Rattus norvegicus Slc35a3 – UDP-N-acetylglucosamine transporter

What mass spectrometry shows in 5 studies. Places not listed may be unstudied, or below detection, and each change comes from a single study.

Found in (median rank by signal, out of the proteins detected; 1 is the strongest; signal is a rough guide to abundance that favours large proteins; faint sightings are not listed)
* liver: #1800 of 4600 (3 studies, 1400 to 3700)
* kidney: #4100 of 7600 (2 studies, 3600 to 4600)
* INS-1E cells: #5400 of 10000 (1 study)

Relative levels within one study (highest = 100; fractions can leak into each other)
* fractions of INS-1E cells: membranes 100, whole 43, nucleus 20

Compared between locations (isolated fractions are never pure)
* Rattus norvegicus INS-1E cells | membrane fraction vs total lysate | 1.9x higher (n=3)